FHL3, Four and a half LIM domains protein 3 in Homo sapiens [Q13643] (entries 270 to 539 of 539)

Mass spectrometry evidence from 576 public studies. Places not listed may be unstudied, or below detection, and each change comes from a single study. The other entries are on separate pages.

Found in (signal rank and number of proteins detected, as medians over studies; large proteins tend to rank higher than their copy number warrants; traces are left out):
  QBI-293 cells	no. 3900 of 7000 (1 study)
  colon mucosa	no. 3300 of 4900 (1 study)
  iPSC-derived microglia	no. 3900 of 6700 (2 studies, 3000 to 4700)
  HPAC cells	no. 3700 of 6100 (1 study)
  HMy2.C1R cells	no. 4100 of 7700 (1 study)
  BT40 cells	no. 3200 of 4600 (1 study)
  SW1990 cells	no. 4000 of 7000 (1 study)
  HepG2 cells	no. 4100 of 7500 (10 studies, middle half 3300 to 4900)
  astrocytes (Homo sapiens with Severe acute respiratory syndrome coronavirus 2)	no. 3500 of 5600 (1 study)
  SW480 cells	no. 4200 of 7900 (5 studies, 3200 to 4900)
  iPSC-derived endothelial cells	no. 3900 of 6700 (1 study)
  craniopharyngioma	no. 3500 of 5300 (1 study)
  Huh7 cells	no. 4300 of 8200 (5 studies, 2700 to 5700)
  H1299 cells	no. 4200 of 7500 (2 studies, 4100 to 4200)
  double-positive cells	no. 3700 of 5800 (1 study)
  OCI-AML2 cells	no. 3800 of 6100 (1 study)
  HAP1 cells	no. 4200 of 7600 (5 studies, 3200 to 5900)
  neutrophils	no. 3500 of 5000 (1 study)
  HFF-1 cells (Homo sapiens with Human betaherpesvirus 5)	no. 3500 of 5100 (1 study)
  breast tumor	no. 3800 of 5800 (2 studies, 3400 to 4200)
  neural stem cells	no. 4500 of 8400 (2 studies, 4300 to 4800)
  liver	no. 4200 of 7000 (3 studies, 2700 to 5000)
  LS180 cells	no. 5200 of 11000 (1 study)
  GSC456 glioblastoma stem cells	no. 4200 of 7000 (1 study)
  IGROV1 cells	no. 3600 of 5200 (1 study)
  astrocytes (Homo sapiens with Human immunodeficiency virus 1 with Severe acute respiratory syndrome coronavirus 2)	no. 3800 of 5600 (1 study)
  A549 cells	no. 4400 of 7500 (7 studies, 3500 to 6000)
  Jurkat cells	no. 4400 of 7500 (7 studies, 4100 to 5100)
  vertebra bone marrow	no. 3700 of 5400 (1 study)
  telencephalic organoids	no. 3900 of 5900 (1 study)
  OVCAR-8 cells	no. 4100 of 6600 (1 study)
  N/TERT-1 keratinocytes	no. 4200 of 6900 (1 study)
  D283 Med cells	no. 5000 of 9600 (1 study)
  JeKo-1 cells	no. 3800 of 5500 (1 study)
  HL-60 cells	no. 3700 of 5400 (3 studies, 1300 to 3800)
  OV81.2 cells	no. 4300 of 7200 (1 study)
  iPSC-derived cardiac cells	no. 4200 of 6800 (1 study)
  COR-L24 cells	no. 4700 of 8500 (1 study)
  MV4-11 cells	no. 4500 of 7700 (2 studies, 3600 to 5400)
  BT-549 cells	no. 4500 of 7500 (1 study)
  HFFF-TERT fibroblasts (Homo sapiens with human cytomegalovirus)	no. 3900 of 5800 (1 study)
  MM6 cells	no. 4000 of 5900 (1 study)
  iPSC-derived macrophages	no. 5000 of 9100 (1 study)
  Calu-3 cells (Homo sapiens with Severe acute respiratory syndrome coronavirus 2)	no. 4500 of 7400 (3 studies, 4400 to 4800)
  GAMG cells	no. 4400 of 7000 (2 studies, 4100 to 4700)
  Ramos cells	no. 4400 of 6800 (1 study)
  synovial membrane	no. 4400 of 7000 (1 study)
  SK-MEL-2 cells	no. 4300 of 6600 (1 study)
  DKFZ-BT66 cells	no. 4000 of 5700 (1 study)
  TEX cells	no. 4300 of 6800 (1 study)
  Mono-Mac-6 cells	no. 4100 of 6000 (1 study)
  Caco-2 cells	no. 4600 of 7400 (1 study)
  LM2 cells	no. 4600 of 7400 (1 study)
  kidney cortex	no. 4200 of 6200 (1 study)
  Caco-2 cells (Homo sapiens with Severe acute respiratory syndrome coronavirus 2)	no. 4600 of 7400 (1 study)
  hippocampal graft (Homo sapiens with Mus musculus)	no. 4700 of 7600 (1 study)
  fibroblasts (Homo sapiens with Human betaherpesvirus 5)	no. 4500 of 6900 (1 study)
  iPSC-derived neural cells	no. 5000 of 8300 (1 study)
  GP2d cells	no. 4500 of 6700 (1 study)
  MIA PaCa-2 cells	no. 4300 of 6100 (1 study)
  KBM-7 cells	no. 4800 of 7500 (1 study)
  Calu-3 cells	no. 4700 of 7400 (2 studies, 4400 to 5100)
  PC-3 cells	no. 4800 of 7500 (4 studies, 4200 to 5200)
  cultured breast cell line	no. 4600 of 6900 (1 study)
  NALM-6 cells	no. 5000 of 8100 (1 study)
  induced neurons	no. 5200 of 8700 (2 studies, 4800 to 5700)
  AsPC-1 cells	no. 4600 of 6700 (1 study)
  NCI-H1568 cells	no. 4800 of 7200 (1 study)
  kidney tubulointerstitium	no. 4700 of 6800 (1 study)
  iPSC-derived neuronal cells	no. 5000 of 7600 (1 study)
  MCF-7 cells	no. 5200 of 7800 (5 studies, 3100 to 5500)
  MCF10A cells	no. 5100 of 7300 (3 studies, 3000 to 6500)
  iPSC-derived retinal pigment epithelium	no. 5200 of 7600 (1 study)
  KYSE-270 cells	no. 5700 of 8300 (1 study)

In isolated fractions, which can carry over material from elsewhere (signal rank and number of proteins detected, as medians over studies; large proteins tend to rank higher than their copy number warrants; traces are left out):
  IMR-90 cells, insoluble fraction	no. 48 of 7300 (1 study)
  aorta, whole extract	no. 330 of 2000 (1 study)
  IMR-90 cells, soluble fraction	no. 640 of 7100 (1 study)
  K562 cells, NP-40-soluble fraction	no. 700 of 5400 (1 study)
  aorta, anion exchange early peak	no. 340 of 1200 (1 study)
  aorta, anion exchange late peak	no. 490 of 1700 (1 study)
  fibroblasts, cytosol	no. 1000 of 6100 (1 study)
  MDS-L cells, nucleus	no. 680 of 2400 (1 study)
  fibroblasts, cytosol (Homo sapiens with Murine respirovirus)	no. 1100 of 5900 (1 study)
  foreskin fibroblasts, cytoplasm	no. 1400 of 5900 (1 study)
  kidney organoids, cellular fraction	no. 1200 of 4100 (1 study)
  cerebral cortex, microvessels	no. 1700 of 6100 (1 study)
  engineered vascular tissue, ECM-enriched extract (guanidine)	no. 2000 of 7800 (1 study)
  engineered vascular tissue, soluble extract	no. 2400 of 8100 (1 study)

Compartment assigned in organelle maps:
  cytosol	U2OS cells, HEK293 cells, SGBS adipocytes, SGBS preadipocytes, iNeurons
  cytosol, including cytoskeleton	HCC827 cells, NCI-H322 cells, U251 cells

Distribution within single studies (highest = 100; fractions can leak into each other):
  bone cancer cell lines 100, autonomic ganglia cancer cell lines 72, soft tissue cancer cell lines 58, thyroid cancer cells 52, down to prostate cancer cell lines 20
  HCC70 cells 100, HCC1187 cells 91, HCC1569 cells 78, HCC1937 cells 54, down to MCF7 cells 29
  MDA-MB-157 cells 100, CAL-51 cells 58, SUM149PT cells 58, HCC38 cells 57, down to MCF7 cells 25
  MDA-MB-231 cells 100, MDA-MB-468 cells 98, HCC2157 cells 61, HCC1937 cells 57, down to SUM185PE cells 34
  induced pluripotent stem cells 100, RKO cells 63, HT-29 cells 32
  HEL92.1.7 cells 100, UT-7 cells 96, U-937 cells 89, KG-1 cells 73, down to ML-2 cells 5
  RPMI-7951 cells 100, A375 cells 52, SK-MEL-3 cells 50, G-361 cells 34, down to SK-MEL-1 cells 13
  NALL-1 cells 100, ALL-PO cells 99, RCH-ACV cells 90, HAL-01 cells 86, down to MN-60 cells 15
  SK-N-AS cells 100, CAL-33 cells 34, HEK293T cells 28, Jurkat cells 18
  SNU-182 cells 100, SNU-387 cells 93, Hep3B cells 82, HuH-6 cells 69, down to PLC/PRF/5 cells 11
  K562 cells 100, A431 cells 18, LPS141 cells 16, BLM cells 16, down to MCF7 cells 5
  cancer-associated fibroblasts culture medium 100, colorectal cancer cell lines culture medium 93, lung cancer cell lines culture medium 73, pancreatic cancer cell lines culture medium 42
  PANC-1 cells 100, HPAC cells 34, SW1990 cells 30, MIA PaCa-2 cells 20, down to Panc 10.05 cells 2
  K562 cells 100, U2OS cells 91, HEK293 cells 27, RKO cells 24, down to LNCaP cells 2
  SNU-182 cells 100, SNU-387 cells 92, Hep3B cells 82, PH5CH-LTm cells 73, down to PLC/PRF/5 cells 11
  NCI-H1975 cells culture medium 100, NCI-H23 cells culture medium 61, NCI-H1437 cells culture medium 40
  KURAMOCHI cells 100, A2780 cells 28, OVSAHO cells 21, NIH:OVCAR-3 cells 19, down to ES-2 cells 10
  fractions of HEK293T cells: whole 100, microsomes 49, SEC61b-positive ER membrane vesicles 11
  fractions of aorta: whole extract 100, anion exchange late peak 35, heparin cation exchange peak 24
  fractions of MDA-MB-231 cells: motile vesicles 100, large extracellular vesicles 90, blebbisomes 48, small extracellular vesicles 43

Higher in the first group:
  gemcitabine (20 nM, 24 h) vs untreated, in human A375 melanoma cells: 2.5-fold (n=3)
  CR-1-31-B (10 nM, 36 h) vs DMSO, in BRAF-inhibitor-resistant human A375R melanoma cells selected with PLX4032: 1.6-fold (n=4)
  doxycycline-induced EWSR1-FLI1 knockdown vs untreated, in human A673 Ewing sarcoma cells with doxycycline-inducible EWSR1-FLI1 shRNA: 2.7-fold (n=3)
  osteogenic induction for 14 days vs growth medium (day 0), control shRNA cells, in human ASC/TERT1 adipose-derived mesenchymal stem cells carrying a control shRNA vector: 1.5-fold (n=3)
  EBV infection (2 days) vs uninfected, in primary B cells isolated from human peripheral blood and cultured: 1.5-fold (n=3)
  EBV infection (4 days) vs uninfected, in primary B cells isolated from human peripheral blood and cultured: 3-fold (n=3)
  EBV infection (7 days) vs uninfected, in primary B cells isolated from human peripheral blood and cultured: 3.6-fold (n=3)
  EBV infection (14 days) vs uninfected, in primary B cells isolated from human peripheral blood and cultured: 4-fold (n=3)
  EBV infection (28 days) vs uninfected, in primary B cells isolated from human peripheral blood and cultured: 3.2-fold (n=3)
  lavender essential oil (30 ug/ml, 48 h) vs DMSO, in human BeWo b30 placental choriocarcinoma cells: quantified only in Lavender oil (n=4)
  triple-negative breast tumor vs matched adjacent non-tumor tissue, in surgically resected breast tissue from patients with triple-negative breast cancer: 2.3-fold (n=9)
  SARS-CoV-2 infection (24 h) vs mock, in human Calu-3 cells: 1.7-fold (n=3)
  100 U interferon-beta vs vehicle at time point 7, in primary human CD4 T cells: 1.7-fold (n=4)
  1000 U interferon-beta vs vehicle at time point 7, in primary human CD4 T cells: 1.6-fold (n=4)
  colorectal adenocarcinoma vs matched benign colonic mucosa, in colorectal adenocarcinoma tissue of colorectal cancer patients vs colonic mucosa of colorectal cancer patients: 2.7-fold (n=15)
  Torin vs DMSO, in cultured human cells (FamC set): 1.3-fold (n=4)
  doxycycline-induced EWSR1-ERG knockdown vs untreated, in human EW-3 Ewing sarcoma cells with doxycycline-inducible EWSR1-ERG shRNA: 2.4-fold (n=3)
  IFNα2a vs untreated, in USP18 knockout, in human HAP1 cells: quantified only in KO + IFN (n=3)
  COX6B1 knockout vs wild type, in human HEK293 cells: 1.8-fold (n=3)
  ATP5F1B knockout vs wild type, in human HEK293 cells: 2.4-fold (n=3)
  hypoxia (1% O2, 1 week) vs normoxia (21% O2), in human HEK293 wild-type cells: 2.3-fold (n=3)
  venetoclax-azacitidine resistant subline vs parental, in human HL-60 acute myeloid leukemia cells: 2.3-fold (n=4)
  sodium butyrate (0.5 mM, 5 days) vs undifferentiated, in human HL-60 clone 15 cells: 1.5-fold (n=4)
  sodium butyrate plus IL-5 (5 days) vs undifferentiated, in human HL-60 clone 15 cells: 1.6-fold (n=4)
  ionizing radiation-induced senescence vs proliferating cells, in human hTERT RPE-1 retinal pigment epithelial cells: 1.5-fold (n=4)
  serum starvation (0.01% FBS, 1 day) vs complete medium, in proliferative early-passage human IMR90 lung fibroblasts: 2-fold (n=3)
  pro-fibrotic conditions (no bFGF, higher seeding density) vs control (bFGF), in decellularized extracellular matrix deposited by iPSC-derived cardiac fibroblasts: 6.7-fold (n=3)
  iPSC-derived endothelial cells (day 21) vs undifferentiated iPSCs, in human iPSC-derived endothelial cells vs human induced pluripotent stem cells: 8-fold (n=3)
  day 17 of differentiation vs day 0, in human induced pluripotent stem cells differentiated into keratinocytes in culture: 1.9-fold (n=5)
  passage 0 vs day 17 of differentiation, in human induced pluripotent stem cells differentiated into keratinocytes in culture: 1.6-fold (n=5)
  CTL019 CAR-T cells (3 days) vs no CAR-T cells, non-targeting control, in human JeKo-1 mantle cell lymphoma cells with CRISPR activation: 1.8-fold (n=3)
  day 34 vs day 22 of differentiation, in kidney organoids differentiated from human induced pluripotent stem cells: 1.9-fold (n=3)
  differentiation day 2 (48 h) vs proliferating myoblasts (day -1), in immortalized human KM155C25 skeletal muscle satellite cells: 1.5-fold (n=3)
  differentiation day 3 (72 h) vs proliferating myoblasts (day -1), in immortalized human KM155C25 skeletal muscle satellite cells: 1.6-fold (n=3)
  differentiation day 4 (96 h) vs proliferating myoblasts (day -1), in immortalized human KM155C25 skeletal muscle satellite cells: 1.8-fold (n=3)
  hepatocellular carcinoma tumor vs adjacent non-tumorous liver, in immune cell-depleted cell pellets (tumor, hepatocyte and stromal cells) from liver tissue of patients with hepatocellular carcinoma: 1.6-fold (n=29)
  lung tumor vs normal tumor-adjacent tissue, in lung tissue of non-small cell lung cancer patients: 1.7-fold (n=25)
  TGFb vs serum-free medium alone, in human LX2 hepatic stellate cells: 1.8-fold (n=3)
  3T3-L1A-derived extracellular vesicles (2 µg/ml, 48 h) vs untreated, in human MCF-7 breast cancer cells: 1.6-fold (n=9)
  IFNγ (250 U/ml, 48 h) vs untreated, in human MD55A3 melanoma cells: 2.6-fold (n=2)
  doxycycline-induced EWSR1-FLI1 knockdown vs untreated, in human MHH-ES-1 Ewing sarcoma cells with doxycycline-inducible EWSR1-FLI1 shRNA: 3.3-fold (n=3)
  IGF1 supplementation vs none, day 5 of differentiation, in primary human myotubes differentiated in culture from skeletal muscle myoblasts in serum-free medium: 4.2-fold (n=4)
  IGF1 supplementation vs none, day 8 of differentiation, in primary human myotubes differentiated in culture from skeletal muscle myoblasts in serum-free medium: 3.3-fold (n=4)
  IGF1 supplementation vs none, day 9 of differentiation, in primary human myotubes differentiated in culture from skeletal muscle myoblasts in serum-free medium: 6.8-fold (n=4)
  IGF1 supplementation vs none, day 10 of differentiation, in primary human myotubes differentiated in culture from skeletal muscle myoblasts in serum-free medium: 4.1-fold (n=4); this study has 2 more such comparisons
  ONECUT2 induction with doxycycline vs uninduced, in human NCI-H510 small cell lung cancer cells with doxycycline-inducible ONECUT2: quantified only in ONECUT2 induced (n=4)
  HPV8 E7 expression vs empty vector, in human N/TERT keratinocytes grown on fibronectin-coated dishes for 96 h: 2.1-fold (n=6)
  EZH2 inhibitor vs DMSO, in human OCI-Ly18 diffuse large B cell lymphoma cells: 1.9-fold (n=4)
  DOT1L inhibitor plus EZH2 inhibitor vs DMSO, in human OCI-Ly18 diffuse large B cell lymphoma cells: 1.9-fold (n=4)
  EZH2 inhibitor vs DMSO, in human OCI-Ly8 diffuse large B cell lymphoma cells: 2.5-fold (n=4)
  DOT1L inhibitor plus EZH2 inhibitor vs DMSO, in human OCI-Ly8 diffuse large B cell lymphoma cells: 2.3-fold (n=4)
  doxycycline-induced CDS2 knockout vs DMSO vehicle, in human OMM2.5 uveal melanoma cells expressing Cas9 with a doxycycline-inducible CDS2 sgRNA: 1.4-fold (n=3)
  pancreatic ductal adenocarcinoma vs normal, in formalin-fixed paraffin-embedded pancreas tissue from people: quantified only in ductal adenocarcinoma (n=9)
  doxycycline-induced EWSR1-FLI1 knockdown vs untreated, in human POE Ewing sarcoma cells with doxycycline-inducible EWSR1-FLI1 shRNA: 3.1-fold (n=3)
  day 18 vs day 0 of neuronal induction, 2D culture, in human ReNcell neural stem cells differentiated into neurons: 1.7-fold (n=2)
  12 h after enzymatic dissociation vs undissociated monolayer, in human induced pluripotent stem cell-derived retinal pigment epithelium monolayers: 1.6-fold (n=3)
  48 h after enzymatic dissociation vs undissociated monolayer, in human induced pluripotent stem cell-derived retinal pigment epithelium monolayers: 1.7-fold (n=3)
  doxycycline-induced EWSR1-FLI1 knockdown vs untreated, in human RH-1 Ewing sarcoma cells with doxycycline-inducible EWSR1-FLI1 shRNA: 1.8-fold (n=3)
  FT671 vs DMSO, undifferentiated, in human SH-SY5Y neuroblastoma cells: 2.3-fold (n=3)
  retinoic acid then retinoic acid plus TPA in 10% FBS for 6 days vs undifferentiated, in human SH-SY5Y neuroblastoma cells: 1.7-fold (n=3)
  PMA-differentiated M0 macrophages vs undifferentiated THP-1 monocytes, in PMA-differentiated human THP-1 macrophages vs human THP-1 cells: 3.8-fold (n=3)
  DON vs untreated, in human U1 promonocytic cells latently infected with HIV-1: 1.4-fold (n=3)
  DON plus prostratin vs untreated, in human U1 promonocytic cells latently infected with HIV-1: 1.3-fold (n=3)
  temozolomide for 3 days vs untreated, in human U251 glioblastoma cells under continuous temozolomide treatment: 1.8-fold (n=5)
  temozolomide for 6 days vs untreated, in human U251 glioblastoma cells under continuous temozolomide treatment: 1.6-fold (n=5)
  H2O2 (20 min) vs untreated, in chromatin fraction of human U2OS cells: 1.6-fold (n=4)
  DON vs untreated, in human U937 promonocytic cells: 1.3-fold (n=3)
  DON plus prostratin vs untreated, in human U937 promonocytic cells: 1.3-fold (n=3)
  100 mM ethanol for 48 h vs untreated, in human VL-17A cells (HepG2 derivative overexpressing alcohol dehydrogenase and CYP2E1): 1.7-fold (n=5)

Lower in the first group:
  22Rv1 prostate cancer cells vs benign RWPE-1 cells, both in MEM, in human 22Rv1 prostate cancer cells vs human RWPE-1 benign prostate epithelial cells: quantified only in RWPE-1 MEM (n=3)
  gemcitabine plus JNK-IN-8 vs gemcitabine alone, in human A375 melanoma cells: 1.9-fold (n=3)
  dexamethasone (1 µM, 48 h) vs untreated, in human A549 lung adenocarcinoma cells: 1.8-fold (n=4)
  adrenocortical tumour vs normal adrenal tissue, in adrenal gland tissue from children: 2.1-fold (n=32)
  Y-39983 ROCK inhibitor (1 µM, 48 h) vs vehicle control, in human ARPE-19 retinal pigment epithelial cells: 2.3-fold (n=3)
  adipogenic differentiation (14 days) vs undifferentiated, in human bone marrow-derived mesenchymal stromal cells expanded in culture: 2.8-fold (n=5)
  day 25 vs day 0 of differentiation, in human cerebral organoids derived from stem cells: 1.9-fold (n=4)
  day 43 vs day 0 of differentiation, in human cerebral organoids derived from stem cells: 2.2-fold (n=4)
  day 120 vs day 0 of differentiation, in human cerebral organoids derived from stem cells: 1.7-fold (n=4)
  cortical organoids (IDMA medium) vs undifferentiated iPSCs, in 10-week cortical organoids differentiated from human induced pluripotent stem cells vs human induced pluripotent stem cells (UCLiOO017-A-1 line): 3.1-fold (n=3)
  cortical organoids (BrainPhys medium) vs undifferentiated iPSCs, in 10-week cortical organoids differentiated from human induced pluripotent stem cells vs human induced pluripotent stem cells (UCLiOO017-A-1 line): 4.1-fold (n=3)
  14 days of differentiation (PBS) vs undifferentiated, in human neural stem cells differentiated in culture for 14 days vs human neural stem cells in culture: 2-fold (n=3)
  rosiglitazone vs solvent control, in adipocytes differentiated in culture from stromal vascular fraction cells of human subcutaneous adipose tissue: 2.3-fold (n=7)
  indisulam (24 h) vs DMSO, in human HCT116 cells: 1.6-fold (n=6)
  chronic heat stress 39 °C for 1 day vs 37 °C, wild type, in human HEK293T cells: 1.6-fold (n=3)
  day 11 vs day 7 of culture, in human hematopoietic stem cells cultured ex vivo: quantified only in Day 7 (n=4)
  simvastatin (25 µM, 48 h) vs vehicle control, in human HepG2 cells: 3-fold (n=3, technical repeats)
  HCMV infection (48 h) vs mock, in wild-type cells, in human HFF-1 foreskin fibroblasts: 1.9-fold (n=4)
  HCMV infection (72 h) vs mock, in wild-type cells, in human HFF-1 foreskin fibroblasts: 2.5-fold (n=4)
  HCMV infection (72 h) vs mock, in ZAP knockout cells, in human HFF-1 foreskin fibroblasts: 1.8-fold (n=4)
  LYN knockout vs wild type, in secreted proteins in serum-free conditioned medium of human HS-5 bone marrow stromal cells: quantified only in LYN WT (n=3)
  day 7 vs day 0 of differentiation, in human imBMEP-A immortalized bone marrow erythroid progenitor cells: 2.2-fold (n=8)
  induced hepatocytes vs iPSCs, both control, in induced hepatocytes differentiated from human iPSCs in culture vs human induced pluripotent stem cells: 2.2-fold (n=5)
  Ngn2-induced neurons (18 days) vs hiPSCs, in human hiPSC-derived Ngn2-induced neurons vs human hiPSCs: 3.3-fold (n=2)
  day 7 of neuronal induction vs undifferentiated iPSCs, in human iPSC-derived cells carrying doxycycline-inducible NGN2, cultured feeder-free: 3.4-fold (n=3)
  day 14 of neuronal induction vs undifferentiated iPSCs, in human iPSC-derived cells carrying doxycycline-inducible NGN2, cultured feeder-free: 4.7-fold (n=3)
  iPSC 201B7 vs parental dermal fibroblasts, in human induced pluripotent stem cells 201B7 vs human dermal fibroblasts HDF1388 in culture: 1.5-fold (n=3)
  aneurysm tissue without thrombus vs control aorta, in infrarenal abdominal aorta tissue from human adults: 16-fold (n=5)
  day 60 vs day 5 of maturation, cTnC D65A mutant, in human iPSC-derived cardiomyocytes: 6.6-fold (n=3)
  day 3 of neuronal differentiation vs undifferentiated iPSCs, in human KOLF2.1J iPSCs differentiated into neurons in culture: 1.7-fold (n=5)
  day 7 of neuronal differentiation vs undifferentiated iPSCs, in human KOLF2.1J iPSCs differentiated into neurons in culture: 5.5-fold (n=5)
  day 10 of neuronal differentiation vs undifferentiated iPSCs, in human KOLF2.1J iPSCs differentiated into neurons in culture: 3-fold (n=5)
  day 14 of neuronal differentiation vs undifferentiated iPSCs, in human KOLF2.1J iPSCs differentiated into neurons in culture: 2.4-fold (n=5); this study has 2 more such comparisons
  day 7 of differentiation vs day 0 iPSCs, in human Ff-I01 iPSCs differentiated into hepatocyte-like cells in 2D culture: 1.5-fold (n=3)
  day 9 of differentiation vs day 0 iPSCs, in human Ff-I01 iPSCs differentiated into hepatocyte-like cells in 2D culture: 1.9-fold (n=3)
  day 11 of differentiation vs day 0 iPSCs, in human Ff-I01 iPSCs differentiated into hepatocyte-like cells in 2D culture: 3.4-fold (n=3)
  day 13 of differentiation vs day 0 iPSCs, in human Ff-I01 iPSCs differentiated into hepatocyte-like cells in 2D culture: 4.5-fold (n=3); this study has 2 more such comparisons
  chronic BRAF-inhibitor resistant vs parental, both DMSO-treated, in human K029A melanoma cells: 1.4-fold (n=3)
  ATP6V1E1 knockdown vs non-targeting control, in lysosomes isolated by Lyso-IP from human K562 CRISPRi cells (total lysosomal extract): 1.5-fold (n=3)
  LNCaP prostate cancer cells vs benign RWPE-1 cells, both in MEM, in human LNCaP prostate cancer cells vs human RWPE-1 benign prostate epithelial cells: 2-fold (n=3)
  large cell neuroendocrine carcinoma vs adenocarcinoma, in early-stage non-small cell lung cancer tumours: 1.3-fold (n=10)
  long-term estrogen-deprived (LTED) vs parental, both serum-starved and unstimulated, in human MCF7 breast cancer cells: 3.1-fold (n=3)
  tamoxifen-resistant (TAMR) vs parental, both serum-starved and unstimulated, in human MCF7 breast cancer cells: quantified only in parental 0 min (n=3)
  tamoxifen-resistant (TAMR) cells with 4-hydroxytamoxifen vs parental cells in normal medium, in human MCF7 breast cancer cells: quantified only in parental (n=3)
  long-term estrogen deprivation vs parental regular medium, in human MCF7 breast cancer cells: 3.4-fold (n=3)
  500 nM brequinar (7 days) vs DMSO, in human PaTu-8902 pancreatic cancer cells: 1.8-fold (n=3)
  5 uM brequinar (7 days) vs DMSO, in human PaTu-8902 pancreatic cancer cells: 1.5-fold (n=3)
  palbociclib alone (enlarged) vs palbociclib plus Torin1 for 6 days, in human RPE1 cells arrested in G1 with palbociclib: 1.4-fold (n=3)
  enlarged cells vs contact-inhibited cells, both in palbociclib for 6 days, in human RPE1 cells arrested in G1 with palbociclib: 1.6-fold (n=3)
  differentiated vs undifferentiated, wild type, in human SH-SY5Y neuroblastoma cells: 1.7-fold (n=3)
  8 days vs 0 min of differentiation, in human pluripotent stem cells differentiating into cerebral organoids: 1.4-fold (n=4)
  Pladienolide B (1.5 nM, 48 h) vs untreated, in human SW620 colorectal adenocarcinoma cells: 1.3-fold (n=3)
  2% DMSO vs N2B27 medium without DMSO, in human naive pluripotent stem cells differentiated in 2D culture toward trophectoderm: 2.2-fold
  DYRK1A knockdown (doxycycline 72 h) vs same cells without doxycycline, in human U251 glioblastoma cells carrying doxycycline-inducible shRNA: 1.7-fold (n=3)
  reconditioning with whole blood vs decellularized, in tissue-engineered human veins: 2-fold (n=15)

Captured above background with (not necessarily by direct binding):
  GST-Spike tail (1237-1273) pull-down vs GST alone, in glutathione-Sepharose pull-downs from human 293T cell lysate: quantified only in Full tail (n=3)
  full-length MKLP2-GFP pull-down vs GFP alone, in GFP pull-downs from human cells: quantified only in MKLP2 full-length (n=3)
  SH-SZT2 pull-down (starved) vs SH-GFP pull-down, in anti-Strep pull-downs from human HEK293 Flp-In T-REx cells inducibly expressing SH-tagged bait: 6.7-fold (n=6)
  YAP1 antibody IP in parental cells vs YAP1 antibody IP in YAP1 knockout cells, in endogenous immunopurifications from human HEK293A cells: 8.9-fold (n=3)
  GFP-LSD1 pull-down vs control pull-down, in anti-GFP pull-downs from nuclear extracts of human K562 cells: 17-fold (n=3)
  Menin-GFP pull-down vs control beads, untreated, in anti-GFP pull-downs from nuclear extracts of human MOLM13 cells expressing Menin-GFP: quantified only in Menin-GFP (n=2)
  Menin-GFP pull-down vs control agarose beads, untreated cells, in nuclear extract pull-downs from human MV4-11 cells expressing doxycycline-induced Menin-GFP: quantified only in Menin-GFP (n=3)
  Menin-GFP pull-down vs control agarose beads, VTP-50469 treated cells, in nuclear extract pull-downs from human MV4-11 cells expressing doxycycline-induced Menin-GFP: quantified only in VTP Menin-GFP (n=3)
  vIRF1 AAA mutant pull-down vs GFP pull-down, in anti-Strep pull-downs from KSHV-infected human TREx-BCBL1-RTA cells expressing strep-tagged proteins: quantified only in vIRF1 AAA (n=2)

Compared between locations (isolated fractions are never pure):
  anion exchange late peak vs early peak, in guanidine-HCl extracts of thoracic aortic aneurysm tissue from patients: 2.3-fold lower (n=3)
  anion exchange late peak vs protein extract, in guanidine-HCl extracts of thoracic aortic aneurysm tissue from patients: 2.6-fold lower (n=4)
  heparin cation exchange peak vs protein extract, in guanidine-HCl extracts of thoracic aortic aneurysm tissue from patients: 3.7-fold lower (n=4)
  blood outgrowth endothelial cells vs umbilical vein endothelial cells, both untreated, in Homo sapiens: 1.9-fold higher (n=3)
  nucleus vs cytosol, resting cells, in Homo sapiens CD4+ T cells: 2.8-fold lower (n=3)
  membrane/organelle fraction vs cytosol, resting cells, in Homo sapiens CD4+ T cells: 2.2-fold lower (n=3)
  isolated cerebral vessels vs bulk cortical tissue, in cortical brain tissue of healthy adult humans: 3.8-fold higher (n=4)
  fibroblasts vs iPSCs, in Homo sapiens: 1.7-fold higher (n=3)
  microsomes vs cell lysate, in human HEK293T cells expressing cleavable epitope-tagged SEC61b: 2.1-fold lower (n=3)
  hepatic stellate cells vs hepatocytes, in Homo sapiens: quantified only in Stellate cells (n=3)
  HepG2 cells vs PH5CH hepatocytes, in Homo sapiens: 1.6-fold lower (n=3)
  HLE cells vs PH5CH hepatocytes, in Homo sapiens: 2.8-fold lower (n=3)
  HT-29 cells vs iPSCs, in Homo sapiens: 3.1-fold lower (n=3)
  KURAMOCHI vs OVSAHO cells, in Homo sapiens: 4.7-fold higher (n=6)
  KURAMOCHI vs NIHOVCAR3 cells, in Homo sapiens: 5.2-fold higher (n=6)
  KURAMOCHI vs CAOV3 cells, in Homo sapiens: 6-fold higher (n=6)
  MoVes vs small EVs, in extracellular vesicles from human MDA-MB-231 breast cancer cells: 2.4-fold higher (n=3)
  nucleus vs whole cell input, in human neural stem cells: 1.7-fold lower (n=4)
  nucleus vs cytosol, in human neural stem cells: 1.9-fold lower (n=4)
  hSYN1::dTomato+ neurons vs SOX2::EGFP+ progenitors at day 120, in Homo sapiens: 1.5-fold higher (n=3)
  stroma vs tumor epithelium, in Homo sapiens: 3.5-fold higher (n=15)
  RKO cells vs iPSCs, in Homo sapiens: 1.6-fold lower (n=3)
  fibroblast-like synoviocytes vs mesenchymal stromal cells, in Homo sapiens: 4.3-fold lower (n=5)

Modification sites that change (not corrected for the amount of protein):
  K145 acetylation (Q13643): HDAC3 knockout with catalytically inactive HDAC3 vs wild type, in human HAP1 cells: 1.5-fold higher (n=3)
  K235 acetylation (Q13643): HDAC3 knockout with catalytically inactive HDAC3 vs wild type, in human HAP1 cells: 1.7-fold higher (n=3)
  S2 phosphorylation (Q13643): DYRK1A(WT)-SFB overexpression vs parental, in human RPE-1 retinal pigment epithelial cells: 1.8-fold higher (n=4)
  S2 phosphorylation (Q13643): kinase-dead DYRK1A(K188R)-SFB vs wild-type DYRK1A-SFB overexpression, in human RPE-1 retinal pigment epithelial cells: 1.9-fold lower (n=4)